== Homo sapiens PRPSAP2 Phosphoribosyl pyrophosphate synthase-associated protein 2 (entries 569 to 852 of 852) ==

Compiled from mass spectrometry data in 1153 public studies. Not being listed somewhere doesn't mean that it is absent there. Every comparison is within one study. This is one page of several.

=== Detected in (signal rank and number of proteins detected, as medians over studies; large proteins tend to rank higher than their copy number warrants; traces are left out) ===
- monocyte-derived mature dendritic cells	rank 2100 of 3900 (1 study)
- giant cell tumor of bone cells	rank 2800 of 7000 (1 study)
- SNU-C5 cells	rank 3000 of 8000 (1 study)
- EA.hy926 cells	rank 3000 of 7900 (2 studies, 2400 to 3500)
- colorectal tumor	rank 2600 of 6100 (3 studies, 1000 to 2700)
- A431/CCKBR cells	rank 2000 of 3500 (1 study)
- patient-derived glioblastoma cells	rank 2200 of 4100 (1 study)
- luminal progenitor cells	rank 2600 of 5800 (1 study)
- meibomian gland carcinoma cells	rank 2100 of 3800 (1 study)
- dermal fibroblasts	rank 2600 of 5800 (6 studies, 1900 to 3600)
- breast	rank 2800 of 6600 (2 studies, 2300 to 3300)
- BJ fibroblasts	rank 1700 of 2500 (1 study)
- RMG-1 cells	rank 1700 of 2500 (1 study)
- HK-2 cells (Homo sapiens with Severe acute respiratory syndrome coronavirus 2)	rank 2300 of 4300 (1 study)
- monocytes	rank 1900 of 2900 (4 studies, 1000 to 1900)
- liver spheroids	rank 2700 of 5900 (1 study)
- Capan-2 cells	rank 2400 of 4900 (1 study)
- synovial fibroblasts	rank 2700 of 6000 (1 study)
- KGN cells	rank 2200 of 4100 (3 studies, 2100 to 2900)
- monocyte-derived mature dendritic cells (Homo sapiens with Human alphaherpesvirus 2)	rank 2200 of 3900 (1 study)
- neuroblastoma cells	rank 2200 of 3800 (1 study)
- HL-60 cells	rank 2600 of 5700 (3 studies, 2400 to 2700)
- dental pulp stem cells	rank 2300 of 4400 (1 study)
- brain endothelial cells	rank 3200 of 8500 (1 study)
- OVCAR-8 cells	rank 2800 of 6300 (2 studies, 1300 to 4200)
- pericytes	rank 2800 of 6500 (1 study)
- skeletal muscle fibers	rank 2000 of 3200 (1 study)
- endothelial colony forming cells	rank 3200 of 8300 (1 study)
- NALM-6 cells	rank 3200 of 8100 (1 study)
- Hs 578T cells	rank 2700 of 5600 (2 studies, 2600 to 2800)
- SK-HEP-1 cells	rank 2100 of 3600 (1 study)
- jejunal enterocytes	rank 2800 of 6200 (1 study)
- liver sinusoidal endothelial cells	rank 2900 of 6800 (1 study)
- mature monocyte-derived dendritic cells	rank 2200 of 3800 (1 study)
- THP-1 macrophages	rank 2500 of 4900 (5 studies, 1600 to 3500)
- cancer-associated fibroblasts	rank 2900 of 6700 (2 studies, 1800 to 4100)
- THP-1 cells (Homo sapiens with Semliki Forest virus)	rank 2500 of 4900 (1 study)
- HFF-1 cells (Homo sapiens with Monkeypox virus)	rank 2000 of 3000 (1 study)
- fibroblasts	rank 3000 of 6800 (5 studies, 2400 to 4500)
- bone marrow mesenchymal stem cells	rank 3000 of 7100 (1 study)
- OCI-AML3 cells	rank 2400 of 4300 (3 studies, 1800 to 2600)
- bronchial epithelial cells (Homo sapiens with Severe acute respiratory syndrome coronavirus 2)	rank 2700 of 5400 (1 study)
- rectal cancer	rank 2300 of 4000 (1 study)
- bone marrow mesenchymal stromal cells	rank 2800 of 5800 (1 study)
- glioblastoma stem cells	rank 2100 of 3400 (1 study)
- MDA-MB-468 cells	rank 2900 of 6200 (4 studies, 1900 to 3000)
- vertebra bone marrow	rank 2700 of 5400 (1 study)
- bronchial epithelial cells	rank 2500 of 4600 (2 studies, 2400 to 2500)
- monocyte-derived mature dendritic cells (Homo sapiens with Human alphaherpesvirus 1)	rank 2300 of 3900 (1 study)
- H226 cells	rank 2100 of 3100 (1 study)
- myocardium	rank 2000 of 2800 (1 study)
- skin fibroblasts	rank 2500 of 4400 (5 studies, 1700 to 2900)
- pericytes (Homo sapiens with Severe acute respiratory syndrome coronavirus 2)	rank 3000 of 6500 (1 study)
- aortic valve	rank 2300 of 3800 (1 study)
- aortic endothelial cells	rank 2900 of 6100 (2 studies, 2400 to 3400)
- cytotrophoblast progenitor cells	rank 2000 of 2900 (1 study)
- pericytes (Homo sapiens with Human immunodeficiency virus 1 with Severe acute respiratory syndrome coronavirus 2)	rank 3000 of 6500 (1 study)
- osteoblasts	rank 3100 of 7100 (1 study)
- mammary xenograft tumor (Homo sapiens with Mus musculus)	rank 3400 of 8100 (1 study)
- ovarian carcinoma	rank 2500 of 4400 (1 study)
- HBEC3-KT cells	rank 2500 of 4600 (1 study)
- foreskin fibroblasts	rank 3200 of 7200 (1 study)
- SUM159PT cells	rank 2800 of 5600 (5 studies, 2300 to 4600)
- HFF-1 cells	rank 2600 of 4700 (4 studies, 1800 to 3200)
- NCI-H23 cells	rank 2900 of 6100 (2 studies, 2000 to 3900)
- dermal lymphatic endothelial cells	rank 2600 of 4600 (1 study)
- UPMM2 cells	rank 2100 of 3000 (1 study)
- HT-1080 cells	rank 2700 of 5000 (5 studies, 2500 to 3700)
- MCF7 and T47D cells	rank 3300 of 7400 (1 study)
- GP2d cells	rank 3000 of 6200 (1 study)
- hepatocyte-like cells	rank 2200 of 3300 (1 study)
- THP-1 cells (Homo sapiens with Mycobacterium marinum)	rank 2100 of 3100 (1 study)
- bronchial epithelial cells (Homo sapiens with Severe acute respiratory syndrome-related coronavirus)	rank 2800 of 5400 (1 study)
- urothelial cells (Homo sapiens with BK polyomavirus)	rank 3400 of 7500 (1 study)
- HEL cells	rank 2900 of 5500 (1 study)
- ME-1 cells	rank 3000 of 5800 (1 study)
- soleus muscle	rank 2700 of 4700 (2 studies, 1700 to 3600)
- LS174T cells	rank 2700 of 4700 (2 studies, 2100 to 3300)
- AC16 cells (Homo sapiens with Severe acute respiratory syndrome coronavirus 2)	rank 2600 of 4400 (1 study)
- SK-N-SH cells (Homo sapiens with West Nile virus)	rank 2200 of 3200 (1 study)
- macrophages	rank 2400 of 3900 (1 study)
- LPS141 cells	rank 3600 of 8200 (1 study)
- urothelial cells	rank 3400 of 7500 (1 study)
- kidney endothelial cells	rank 3600 of 8500 (1 study)
- gastric cancer cell lines	rank 3400 of 7500 (1 study)
- KBM-7 cells	rank 3400 of 7500 (1 study)
- lung microvascular endothelial cells	rank 2700 of 4600 (1 study)
- HGEK-16 gingival keratinocytes (Homo sapiens with Aggregatibacter actinomycetemcomitans)	rank 2300 of 3300 (1 study)
- urinary bladder	rank 2700 of 4600 (1 study)
- cardiac endothelial cells	rank 3700 of 8400 (1 study)
- hepatic stellate cells	rank 3200 of 6400 (1 study)
- liver endothelial cells	rank 3700 of 8400 (1 study)
- femoral artery	rank 2500 of 3600 (1 study)
- esophagus	rank 3100 of 5900 (2 studies, 2700 to 3600)
- NIH:OVCAR-3 cells	rank 2900 of 4900 (1 study)
- PLB-985 cells	rank 3100 of 5900 (1 study)
- lung endothelial cells	rank 3800 of 8500 (1 study)
- retinal pigment epithelium	rank 3500 of 7100 (1 study)
- intermediate monocytes	rank 2700 of 4100 (1 study)
- blood outgrowth endothelial cells	rank 3800 of 8300 (1 study)
- OE33 cells	rank 2900 of 4600 (2 studies, 2500 to 3200)
- SK-MEL-147 cells	rank 3800 of 8000 (1 study)
- fibroblasts (Homo sapiens with Murine respirovirus)	rank 3700 of 7300 (1 study)
- PEO1 cells	rank 3400 of 6300 (1 study)
- synovial membrane	rank 3600 of 7000 (1 study)
- peripheral blood leukocytes	rank 2800 of 4100 (1 study)
- ES-2 cells	rank 3000 of 4800 (1 study)
- BT40 cells	rank 3000 of 4600 (1 study)
- HFFF-TERT fibroblasts (Homo sapiens with Human betaherpesvirus 5)	rank 3900 of 7800 (1 study)
- SU.86.86 cells	rank 4000 of 7900 (1 study)
- IGROV1 cells	rank 3200 of 5200 (1 study)
- LM2 cells	rank 3900 of 7400 (1 study)
- SKOV3-IP1 cells	rank 3600 of 6300 (1 study)
- ovarian clear cell carcinoma cells	rank 3500 of 6100 (1 study)
- SK-N-SH cells (Homo sapiens with Severe acute respiratory syndrome coronavirus 2)	rank 3100 of 4600 (1 study)
- cultured adipocytes	rank 3500 of 6000 (1 study)
- KURAMOCHI cells	rank 3300 of 5100 (1 study)
- SK-OV-3 cells	rank 3200 of 4800 (1 study)
- Hep3B2.1-7 cells	rank 3800 of 6600 (1 study)
- SK-MEL-2 cells	rank 4200 of 8000 (1 study)
- VL-17A cells	rank 3700 of 6100 (1 study)
- valve interstitial cells	rank 4200 of 7600 (1 study)
- BLM cells	rank 4300 of 7700 (1 study)
- MFM223 and MDA-MB-231 cells	rank 4100 of 6900 (1 study)
- TIG-3 cells	rank 4100 of 6700 (1 study)
- SNU-423 cells	rank 4100 of 6600 (1 study)
- renal proximal tubular epithelial cells	rank 4800 of 7500 (1 study)
- renal proximal tubular epithelial cells (Homo sapiens with BK polyomavirus)	rank 5000 of 7500 (1 study)
- metastatic pancreatic ductal adenocarcinoma tumor	rank 4900 of 7000 (1 study)
- MEL202 R625G-DEG cells	rank 5300 of 7900 (1 study)

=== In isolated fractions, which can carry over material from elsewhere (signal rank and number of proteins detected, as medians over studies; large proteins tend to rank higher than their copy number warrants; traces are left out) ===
- endometrial tumor, extracellular vesicles	rank 190 of 900 (1 study)
- HEK293F cells, cytoplasm	rank 480 of 5700 (1 study)
- red blood cells, membranes	rank 230 of 1100 (1 study)
- spinal cord, synaptoneurosomes	rank 570 of 5500 (1 study)
- retina, lysis buffer extract	rank 690 of 4400 (1 study)
- MDA-MB-231 cells, sheddome supernatant	rank 490 of 2100 (1 study)
- LNCaP cells, extracellular vesicles	rank 700 of 3800 (1 study)
- iPSC-derived motor neurons, synaptosomes	rank 720 of 3300 (1 study)
- HEK293F cells, cytosol	rank 670 of 2900 (1 study)
- MIA PaCa-2 cells, membranes	rank 610 of 2300 (1 study)
- fetal cortex cerebroids, cellular CHAPS-soluble fraction	rank 700 of 2700 (1 study)
- neuroblastoma xenograft, plasma membrane	rank 920 of 4400 (1 study)
- Jurkat cells, extracellular vesicles	rank 920 of 4100 (2 studies, 820 to 1000)
- iPSC-derived cortical neurons, insoluble fraction	rank 820 of 3200 (1 study)
- HEK293 cells, cytosol	rank 860 of 3500 (1 study)
- retina, RIPA buffer extract	rank 1000 of 4600 (1 study)
- white matter, extracellular vesicles	rank 930 of 3500 (1 study)
- HEK293 cells, soluble fraction	rank 1100 of 4300 (1 study)
- angular gyrus, sarkosyl-insoluble fraction	rank 1000 of 4000 (1 study)
- fibroblasts, cytosol	rank 1300 of 6100 (1 study)
- fibroblasts, cytosol (Homo sapiens with Murine respirovirus)	rank 1300 of 5900 (1 study)
- hippocampus, lysis buffer extract	rank 1200 of 4300 (1 study)
- cerebral cortex, microvessels	rank 1500 of 6100 (1 study)
- HEK293T cells, microsomes	rank 1600 of 6400 (1 study)

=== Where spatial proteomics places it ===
- cytosol	HEK293 cells, iNeurons
- proteasome	A549 cells
- small ribosomal subunit	iPSC-CMs

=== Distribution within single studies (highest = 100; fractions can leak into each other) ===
- EBV B lymphoblastoid cells cell surface 100, BEL-1 cells cell surface 63, RS4;11 cells cell surface 55, KOPN-8 cells cell surface 37, down to REH cells cell surface 28
- SD-1 cells 100, SET-2 cells 95, RS4;11 cells 74, SIG-M5 cells 65, down to PLB-985 cells 19
- COR-L24 cells 100, TT cells 28, KYSE-270 cells 25, SU.86.86 cells 6
- embryonic stem cells 100, 2102Ep cells 85, foreskin fibroblasts 16
- HEK293T cells 100, Jurkat cells 86, CAL-33 cells 53, SK-N-AS cells 34
- stromal vascular fraction 100, white adipose tissue 83, adipocytes 32
- HEK293T cells 100, HCT116 cells 51, U2OS cells 37, RPE1 cells 36
- SNU-182 cells 100, HuH-1 cells 29, HLF cells 28, HLE cells 23, down to SNU-387 cells 9
- Jurkat cells 100, NCI-H2030 cells 92, NCI-H1975 cells 82, K562 cells 63, down to BLM cells 32
- MIA PaCa-2 cells 100, PANC-1 cells 91, Panc 10.05 cells 63, HPAC cells 48, down to AsPC-1 cells 35
- SNU-182 cells 100, HuH-1 cells 29, HLF cells 28, HLE cells 23, down to PH5CH-LTm cells 7
- NCI-H1437 cells culture medium 100, NCI-H1975 cells culture medium 95, NCI-H23 cells culture medium 36
- astrocytes membranes 100, GIN8 cells membranes 52, GIN28 cells membranes 34, GIN31 cells membranes 21
- A2780 cells 100, NIH:OVCAR-3 cells 71, ES-2 cells 59, IGROV1 cells 53, down to SK-OV-3 cells 22
- fractions of neural stem cells: cytosol 100, whole 85, nucleus 20

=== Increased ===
- human 22Rv1 prostate cancer cells; PeS-9 (4 µM, 48 h) vs DMSO vehicle: 1.8x (n=3)
- human BT-549 breast cancer cells vs human MCF-10A breast epithelial cells; BT-549 triple-negative breast cancer cells vs non-tumorigenic MCF-10A cells: 9.1x (n=9)
- human Calu-3 cells; SARS-CoV-2 infection (24 h) vs mock: 1.5x (n=3)
- human cerebral organoids derived from stem cells; day 43 vs day 0 of differentiation: 1.4x (n=4)
- human cerebral organoids derived from stem cells; day 70 vs day 0 of differentiation: 1.3x (n=4)
- human cerebral organoids derived from stem cells; day 120 vs day 0 of differentiation: 1.4x (n=4)
- 10-week cortical organoids differentiated from human induced pluripotent stem cells vs human induced pluripotent stem cells (UCLiOO017-A-1 line); cortical organoids (IDMA medium) vs undifferentiated iPSCs: 2.7x (n=3)
- 10-week cortical organoids differentiated from human induced pluripotent stem cells vs human induced pluripotent stem cells (UCLiOO017-A-1 line); cortical organoids (BrainPhys medium) vs undifferentiated iPSCs: 2.2x (n=3)
- left ventricular myocardium of adult women; non-peripartum cardiomyopathy vs healthy donors: 1.4x (n=4)
- human HEK293T cells; MG132 vs DMSO in cysteine-free medium: 1.8x (n=4)
- human HT-1080 fibrosarcoma cells; miR-940 overexpression vs control pre-miR transfection: 1.6x (n=4)
- human hiPSC-derived Ngn2-induced neurons vs human hiPSCs; Ngn2-induced neurons (18 days) vs hiPSCs: 1.9x (n=2)
- H9 human embryonic stem cells differentiating into induced neurons by NGN2 induction; day 8 vs day 0 of neuronal differentiation: 1.3x (n=2)
- H9 human embryonic stem cells differentiating into induced neurons by NGN2 induction; day 10 vs day 0 of neuronal differentiation: 1.4x (n=2)
- H9 human embryonic stem cells differentiating into induced neurons by NGN2 induction; day 12 vs day 0 of neuronal differentiation: 1.4x (n=2)
- infrarenal abdominal aorta tissue from human adults; aneurysm tissue without thrombus vs control aorta: 2.9x (n=5)
- small extracellular vesicles from the supernatant of human iPSC-derived astrocytes; JC polyomavirus infection (day 21) vs mock infection: 1.5x (n=4)
- lysosomes isolated by Lyso-IP from human K562 CRISPRi cells (total lysosomal extract); ATP6V1E1 knockdown vs non-targeting control: 1.7x (n=3)
- human LNCaP prostate cancer cells vs human RWPE-1 benign prostate epithelial cells; LNCaP prostate cancer cells vs benign RWPE-1 cells, both in MEM: 1.5x (n=3)
- human MDA-MB-231 breast cancer cells vs human MCF-10A breast epithelial cells; MDA-MB-231 triple-negative breast cancer cells vs non-tumorigenic MCF-10A cells: 8.1x (n=9)
- 3D neural stem cell spheroids derived from human SBAD2 iPSCs by neural induction vs human SBAD2 induced pluripotent stem cells; day 21 neural stem cells vs day 0 iPSCs: 2x (n=5)
- human erythrocytes isolated from peripheral blood vs human circulating reticulocytes isolated from peripheral blood; erythrocytes vs circulating reticulocytes: 1.7x (n=4)
- full-thickness skin biopsies from leg wounds of healthy older adults; 7 days after wounding vs 1 day after wounding: 1.4x (n=14)
- sonicate fluid from arthroplasty components removed at revision surgery from people; periprosthetic joint infection vs non-infectious arthroplasty failure: 1.8x (n=24)
- human pluripotent stem cells differentiating into cerebral organoids; 8 days vs 0 min of differentiation: 1.3x (n=4)
- laser-microdissected grey matter of temporal cortex from human post-mortem brain; semantic dementia vs non-demented controls: 1.9x (n=22)
- human THP-1 cells; Semliki Forest virus infection vs mock: 1.6x (n=4)
- culture supernatant of human THP-1 cells; TNF plus cycloheximide (4 h) vs before treatment: 1.7x (n=4)
- tissue-engineered human veins; reconditioning with whole blood vs decellularized: 1.4x (n=15)

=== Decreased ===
- human A1847 ovarian cancer cells; dBET6-resistant vs parental: 1.7x (n=4)
- human A1847 ovarian cancer cells; thalidomide-degrader-resistant vs parental: 1.7x (n=4)
- primary B cells isolated from human peripheral blood and cultured; EBV infection (2 days) vs uninfected: 1.4x (n=3)
- primary B cells isolated from human peripheral blood and cultured; EBV infection (4 days) vs uninfected: 2x (n=3)
- primary B cells isolated from human peripheral blood and cultured; EBV infection (7 days) vs uninfected: 1.9x (n=3)
- primary B cells isolated from human peripheral blood and cultured; EBV infection (14 days) vs uninfected: 1.5x (n=3)
- primary B cells isolated from human peripheral blood and cultured; EBV infection (28 days) vs uninfected: 1.4x (n=3)
- embryoid bodies differentiated from human HS980 embryonic stem cells vs human HS980 embryonic stem cells; embryoid body differentiation vs undifferentiated stem cells: 1.3x (n=3)
- laser-microdissected epithelial cells from human fallopian tube lesions and high-grade serous carcinoma; STIL vs FOXJ1-negative epithelium: 1.6x (n=8)
- laser-microdissected epithelial cells from human fallopian tube lesions and high-grade serous carcinoma; invasive carcinoma vs FOXJ1-negative epithelium: 1.9x (n=6)
- human HCT116 colorectal cancer cells; CSC-enriched spheroids in serum-free 3D culture vs adherent parental cells in serum-containing medium: 2.9x (n=3)
- 3D spheroids of primary human hepatocytes; serum-free substitute vs fetal bovine serum at seeding, 2 weeks culture: 2.5x (n=4)
- 3D spheroids of primary human hepatocytes; serum-free substitute vs fetal bovine serum at seeding, 3 weeks culture: 1.5x (n=4)
- human HFF-1 foreskin fibroblasts; HCMV infection (72 h) vs mock, in wild-type cells: 1.5x (n=4)
- human imBMEP-A immortalized bone marrow erythroid progenitor cells; day 7 vs day 0 of differentiation: 1.6x (n=8)
- human ChiPS4 induced pluripotent stem cells; ML792 (400 nM, 48 h) vs DMSO vehicle: 1.6x (n=4)
- human induced pluripotent stem cells differentiated into keratinocytes in culture; day 17 of differentiation vs day 0: 1.9x (n=5)
- human NGN3-inducible iPSC-derived neurons (NGN3m line) differentiated in culture; day 5 vs day 3 of doxycycline-induced NGN3 differentiation: 1.5x (n=3)
- human Ff-I01 iPSCs differentiated into hepatocyte-like cells in 2D culture; day 7 of differentiation vs day 0 iPSCs: 2.7x (n=3)
- human Ff-I01 iPSCs differentiated into hepatocyte-like cells in 2D culture; day 9 of differentiation vs day 0 iPSCs: 2.5x (n=3)
- human Ff-I01 iPSCs differentiated into hepatocyte-like cells in 2D culture; day 11 of differentiation vs day 0 iPSCs: 3x (n=3)
- human Ff-I01 iPSCs differentiated into hepatocyte-like cells in 2D culture; day 13 of differentiation vs day 0 iPSCs: 3.8x (n=3); this study has 2 more such comparisons
- human jejunal enteroids derived from adult stem cells; apical-out suspension culture vs Matrigel culture, both in differentiation medium for 6 days: 1.7x (n=4)
- human KM-12 colorectal cancer cells; 100 nM CG-428 (2 h) vs DMSO: 1.6x (n=3)
- liver tissue from patients with hepatocellular carcinoma; hepatocellular carcinoma tumor vs adjacent non-tumor tissue: 1.7x (n=124)
- human PaTu-8902 pancreatic cancer cells; 500 nM brequinar (7 days) vs DMSO: 1.5x (n=3)
- human PaTu-8902 pancreatic cancer cells; 5 uM brequinar (7 days) vs DMSO: 1.3x (n=3)
- human SH-SY5Y neuroblastoma cells; retinoic acid (7 days) vs vehicle: 1.6x (n=3)
- human SUM159 breast cancer cells; MZ1-resistant vs parental: 2.2x (n=4)

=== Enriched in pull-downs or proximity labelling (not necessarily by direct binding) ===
- anti-FLAG pull-downs from human BT-16 atypical teratoid rhabdoid tumor cells; 3xFLAG-AMBRA1 pull-down vs 3xFLAG alone: 14x (n=5)
- anti-HA pull-downs of lysate from human BT549 breast cancer cells; HA-Ub-PA probe pull-down vs no-probe control: 2.1x (n=2)
- anti-HA pull-downs of lysate from human BT549 breast cancer cells; HA-Ub-VME probe pull-down vs no-probe control: 2.3x (n=2)
- anti-FLAG pull-downs from human CHLA-266 atypical teratoid rhabdoid tumor cells; 3xFLAG-AMBRA1 pull-down vs 3xFLAG alone: 7.6x (n=5)
- anti-FLAG pull-downs from human HCT116 colon cancer cells; FLAG-BAD pull-down vs empty vector pull-down: 2x (n=6)
- proximity-labelled proteins in human Flp-In T-REx 293 UPF3B knockout cells; TurboID-UPF3B wild type vs TurboID control: quantified only in UPF3B wild type (n=3)
- anti-FLAG pull-downs from human HEK293 cells stably expressing FLAG-HA-tagged proteins; KAT6A wild-type pull-down vs GFP alone: quantified only in KAT6A wild-type (n=2)
- APEX2 proximity-labelling streptavidin pull-downs from human HEK293 Flp-In T-REx cells; APEX2-ULK1 vs APEX2 alone, both with FIP200 siRNA: 2.7x (n=3)
- anti-GFP pull-downs from human HEK293-derived cells; TTC33-EGFP pull-down vs non-tagged control: 4.6x (n=3)
- Strep affinity pull-downs from human HEK293T cells; TwinStrep-AMPK alpha1 pull-down vs vector control pull-down: 4x (n=3)
- anti-FLAG pull-downs from human HEK293T cells; FLAG-USP19 pull-down vs FLAG-MXRA8 pull-down: 2.5x (n=4)
- anti-HA pull-downs from human HEK293T AIFM1 knockout cells; AIFM1-HA pull-down vs mock: quantified only in AIFM1-HA (n=4)
- anti-Flag pull-downs from human HEK293T cells; Flag-p62 pull-down vs empty vector pull-down: 47x (n=3)
- anti-FLAG pull-downs from human HKE3 colorectal cancer cells; FLAG-PRKD1 pull-down vs empty vector pull-down: 2.2x (n=6)

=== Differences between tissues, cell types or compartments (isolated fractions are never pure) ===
- Homo sapiens; embryonal carcinoma cells vs foreskin fibroblasts: 5.8x higher (n=3)
- Homo sapiens; primary adipocytes vs stromal vascular fraction: 3.1x lower (n=7)
- archival FFPE triple-negative breast cancer tissue, laser-microdissected cellular neighborhoods; immune-enriched vs tumor-enriched cellular neighborhood: 2.1x higher (n=4)
- Homo sapiens CD4+ T cells; nucleus vs cytosol, resting cells: 1.9x lower (n=3)
- Homo sapiens CD4+ T cells; membrane/organelle fraction vs cytosol, resting cells: 2.6x lower (n=3)
- Homo sapiens cultured cells; nucleus vs cytoplasm in mock-infected cells: 1.6x lower (n=4)
- conditioned medium of human DiFi colorectal cancer cells; exomeres vs extracellular vesicle pellet, 3D culture: quantified only in EV pellet 3D (n=3)
- conditioned medium of human DiFi colorectal cancer cells; supermeres vs extracellular vesicle pellet, 3D culture: quantified only in EV pellet 3D (n=3)
- Homo sapiens; embryonic stem cells vs foreskin fibroblasts: 6.4x higher (n=3)
- Homo sapiens HEK293F cells; nuclear fraction vs cytoplasmic fraction: 18x lower (n=4)
- Homo sapiens; HLE cells vs PH5CH hepatocytes: 1.5x higher (n=3)
- Homo sapiens; HT-29 cells vs iPSCs: 1.7x lower (n=3)
- Homo sapiens; Huh-7 Lunet hepatoma cells vs HEK293 cells: 1.6x lower (n=4)
- Homo sapiens; HUVECs vs iPSCs: 1.8x lower (n=3)
- Homo sapiens iPSC-derived cortical neurons; neurites vs somata, wild-type ZNF804A: 1.5x higher (n=5)
- Homo sapiens; MCF-7 vs HEK293 cells: 2.1x lower (n=3)
- Homo sapiens; monocytes vs CD8+ T cells: 2.4x lower (n=4)
- human neural stem cells; nucleus vs whole cell input: 3.7x lower (n=4)
- human neural stem cells; nucleus vs cytosol: 4.4x lower (n=4)
- Homo sapiens; islets vs exocrine tissue, non-pregnant: 1.7x higher (n=6)

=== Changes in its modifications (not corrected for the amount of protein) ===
- K330 acetylation (O60256): human HAP1 cells; HDAC3 knockout with catalytically inactive HDAC3 vs wild type: 1.5x lower (n=3)
- S124 phosphorylation (O60256): human BL-2 Burkitt lymphoma cells; 30 min anti-IgM stimulation vs unstimulated, both with DMSO solvent: 1.5x higher (n=2)
- S198 phosphorylation (O60256): human pluripotent stem cells differentiating into cerebral organoids; 8 days vs 0 min of differentiation: 1.8x higher (n=4)
- S219 phosphorylation (O60256): differentiated human SGBS adipocytes at day 12; 2 µM rosiglitazone vs solvent control: 2x higher (n=4)
- S219 phosphorylation (O60256): differentiated human SGBS adipocytes at day 12 vs human SGBS preadipocytes; differentiated adipocytes (solvent) vs preadipocytes: 2.4x higher (n=4)
- S219 phosphorylation (O60256): human pluripotent stem cells differentiating into cerebral organoids; 8 days vs 0 min of differentiation: 1.3x higher (n=4)
- S227 phosphorylation (O60256): human primary CD8+ T cells; prostaglandin E2 vs untreated: 2.8x lower (n=5)
- S227 phosphorylation (O60256): human HMEC-1 microvascular endothelial cells; calcium ionophore-derived EVs (30 min) vs PBS: 3.8x lower (n=3)
- S227 phosphorylation (O60256): human Jurkat T cells; activation for 15 min vs unstimulated: 2x higher (n=3)
- S227 phosphorylation (O60256): human Jurkat T cells; activation for 18 h vs unstimulated: 2.1x higher (n=3)
- S227 phosphorylation (O60256): human RPE-1 retinal pigment epithelial cells; DYRK1A(WT)-SFB overexpression vs parental: 1.4x higher (n=4)
- S227 phosphorylation (O60256): human RPE-1 retinal pigment epithelial cells; kinase-dead DYRK1A(K188R)-SFB vs wild-type DYRK1A-SFB overexpression: 1.5x lower (n=4)
- S227 phosphorylation (O60256): differentiated human SGBS adipocytes at day 12; 2 µM rosiglitazone vs solvent control: 1.6x higher (n=4)
- S227 phosphorylation (O60256): differentiated human SGBS adipocytes at day 12 vs human SGBS preadipocytes; differentiated adipocytes (solvent) vs preadipocytes: 2.1x higher (n=4)
- S240 phosphorylation (O60256): human BL-2 Burkitt lymphoma cells; 30 min anti-IgM stimulation vs unstimulated, both with DMSO solvent: 1.5x higher (n=2)
- T5 phosphorylation (O60256): human BT-474 cells; 10% serum (10 min) vs untreated: 2.1x lower (n=4)
- T5 phosphorylation (O60256): human cardiac myocytes (HCM) in culture; 10% serum (10 min) vs untreated: 2.3x lower (n=4)
- T5 phosphorylation (O60256): human HCT116 cells; Salmonella infection (30 min) vs uninfected: 1.5x higher (n=3)
- T5 phosphorylation (O60256): human RPE-1 retinal pigment epithelial cells; DYRK1A(WT)-SFB overexpression vs parental: 1.4x higher (n=4)
- T5 phosphorylation (O60256): human RPE-1 retinal pigment epithelial cells; kinase-dead DYRK1A(K188R)-SFB vs wild-type DYRK1A-SFB overexpression: 1.4x lower (n=4)